Title: PA5082 – Probable binding protein component of ABC transporter in Pseudomonas aeruginosa

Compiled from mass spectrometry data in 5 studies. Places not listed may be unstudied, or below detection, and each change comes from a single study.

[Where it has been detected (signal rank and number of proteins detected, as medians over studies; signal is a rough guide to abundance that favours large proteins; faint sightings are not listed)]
• cultured cells [no. 1500 of 3500 (4 studies, 980 to 2800)]
• cultured cells (Pseudomonas aeruginosa with Pseudomonas phage phiKZ) [no. 1600 of 3300 (1 study)]

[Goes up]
• pan-drug resistant chronic isolates vs antibiotic-sensitive wild-type isolates, in trypsin-shaved surface proteins of Pseudomonas aeruginosa clinical isolates from cystic fibrosis airways: 13-fold (n=7)